== Bordetella pertussis BP1907, Exported protein [Q7VX97] ==

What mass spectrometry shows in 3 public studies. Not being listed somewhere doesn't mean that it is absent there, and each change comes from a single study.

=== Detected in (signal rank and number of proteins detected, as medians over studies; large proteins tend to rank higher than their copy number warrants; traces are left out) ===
• cultured cells | no. 1000 of 1900 (2 studies, 680 to 1400)

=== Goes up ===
• hfq deletion vs wild type, both in iron-depleted medium — Bordetella pertussis Tohama I cultured in Steiner-Scholte medium — quantified only in hfq mutant iron-depleted (n=4)
• JN1 rplN 5'-UTR mutant vs wild type — TCA-precipitated culture supernatant of Bordetella pertussis Tohama I grown in Stainer-Scholte medium — 1.6x (n=3)